== Rattus norvegicus Acacb (acetyl-CoA carboxylase) [A0A0G2K1F2] ==

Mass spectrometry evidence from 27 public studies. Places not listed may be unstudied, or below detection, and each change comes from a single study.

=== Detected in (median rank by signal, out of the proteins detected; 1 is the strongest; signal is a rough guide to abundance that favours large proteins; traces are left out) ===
- right ventricle	#540 of 5300 (1 study)
- left ventricle	#540 of 5400 (1 study)
- left atrium	#620 of 5600 (1 study)
- right atrium	#680 of 5700 (1 study)
- heart left ventricle	#660 of 3300 (4 studies, 240 to 1300)
- prostate	#750 of 3900 (1 study)
- heart	#1000 of 4200 (9 studies, middle half 620 to 1300)
- liver	#1100 of 3700 (7 studies, 640 to 2000)
- cardiomyocytes	#1600 of 4200 (2 studies, 1300 to 1800)
- NR8383 cells	#2800 of 6000 (1 study)
- atrial cardiomyocytes	#2400 of 4400 (1 study)
- primitive heart tube	#4400 of 7100 (1 study)
- heart primordium	#4500 of 7200 (1 study)

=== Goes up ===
- liver of adult female Wistar rats | pregnancy (day 18 of gestation) vs non-pregnant | 1.8× (n=7)

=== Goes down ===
- neonatal rat ventricular myocytes in culture | Tbx18 transduction vs GFP transduction | 1.7× (n=5)

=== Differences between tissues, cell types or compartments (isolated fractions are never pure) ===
- Rattus norvegicus | cardiac fibroblasts vs cardiomyocytes | quantified only in cardiomyocytes (n=3)